== Primary metabolites in human maternal mid-gestation plasma and umbilical cord blood plasma ==

Blood plasma was collected in a Norwegian birth cohort from mothers at weeks 17 to 21 of pregnancy and from the umbilical cord on the day of birth. Some of the children were later diagnosed with autism spectrum disorder and the rest served as controls. Primary metabolism, meaning sugars, amino acids, organic acids and free fatty acids, was measured by gas chromatography–mass spectrometry after chemical derivatization. This page combines maternal and cord plasma from cases and controls.

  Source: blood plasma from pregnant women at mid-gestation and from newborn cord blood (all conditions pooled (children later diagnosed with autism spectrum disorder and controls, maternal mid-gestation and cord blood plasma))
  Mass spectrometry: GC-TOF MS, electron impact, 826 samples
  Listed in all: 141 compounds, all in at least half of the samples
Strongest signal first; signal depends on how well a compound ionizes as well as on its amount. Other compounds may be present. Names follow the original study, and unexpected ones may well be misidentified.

1. Lactic acid
2. Urea
3. Alanine
4. Glucose
5. Pyroglutamic acid
6. Valine
7. Oxalic acid
8. Leucine
9. Phosphate
10. Pyruvic acid
11. Glycine
12. Isoleucine
13. Glycerol
14. Ethanolamine
15. Serine
16. Palmitic acid
17. Citric acid
18. Threonine
19. Lysine
20. Phenylalanine
21. Pelargonic acid
22. Tyrosine
23. Uric acid
24. 3-Hydroxybutyric acid
25. Mannose
26. Glutamine
27. Nicotinic acid
28. Glyceric acid
29. Ornithine
30. Tryptophan
31. Phenol
32. Glutamic acid
33. Proline
34. 2-Aminobutyric acid
35. Glycolic acid
36. Sorbitol
37. Pentadecanoic acid
38. Threonic acid
39. Benzoic acid
40. Arabitol
41. Parabanic acid
42. Fumaric acid
43. 2-Ketoisocaproic acid
44. Lauric acid
45. Erythritol
46. Creatinine
47. Methionine sulfoxide
48. p-Cresol
49. Caprylic acid
50. 1-Methylgalactose
51. Fructose
52. 2-Hydroxyvaleric acid
53. Aminomalonic acid
54. Xylose
55. Aspartic acid
56. Succinic acid
57. Alloxanic acid
58. Lactamide
59. Asparagine
60. Isothreonic acid
61. Methionine
62. Pseudouridine
63. Heptadecanoic acid
64. Pyrrole-2-carboxylic acid
65. 2-Oxoglutaric acid
66. Histidine
67. Fucose
68. Glycerol 3-phosphate
69. Oxamic acid
70. Adipic acid
71. Malic acid
72. Indole-3-lactic acid
73. Pentose
74. Behenic acid
75. Ribose
76. 2,4-Diaminobutyric acid
77. Indole-3-acetic acid
78. N-Acetylputrescine
79. Threitol
80. Maltose
81. Ribitol
82. Hypoxanthine
83. Citrulline
84. Myristic acid
85. Glucuronic acid
86. Isocitric acid
87. 2,3-Dihydroxybutanoic acid
88. Shikimic acid
89. 2-Deoxytetronic acid
90. Cholesterol
91. Xylitol
92. 2,5-Dihydroxypyrazine
93. Indole-3-propionic acid
94. N-Acetylornithine
95. 3-(4-Hydroxyphenyl)propionic acid
96. Phosphoethanolamine
97. trans-4-Hydroxyproline
98. Oleic acid
99. Enolpyruvate
100. beta-Alanine
101. Deoxypentitol
102. Xylulose
103. Ribonic acid
104. Isoribose
105. Octadecanol
106. Gluconic acid
107. Uracil
108. Citramalic acid
109. Dodecanol
110. UDP-glucuronic acid
111. Maleic acid
112. 2-Hydroxyglutaric acid
113. Glycerol 3-galactoside
114. 3-Phenyllactic acid
115. Orotic acid
116. 3-Phosphoglyceric acid
117. Gluconic acid lactone
118. Sucrose
119. Cystine
120. Aconitic acid
121. Linoleic acid
122. Pinitol
123. Uridine
124. Azelaic acid
125. Glucaric acid
126. MG 17:0
127. Hexacosanoic acid
128. Glutaric acid
129. Inosine
130. Xanthine
131. MG 16:0
132. Pantothenic acid
133. Glucose 6-phosphate
134. N-Carbamoylaspartic acid
135. MG 18:0
136. Palmitoleic acid
137. AMP
138. Kynurenine
139. Fructose 6-phosphate
140. Maltotriose
141. Isomaltose

Pyroglutamic acid ranks well above glutamine, probably because glutamine and glutamate partly cyclize to pyroglutamate during derivatization and analysis. Diet-derived compounds such as pinitol also appear.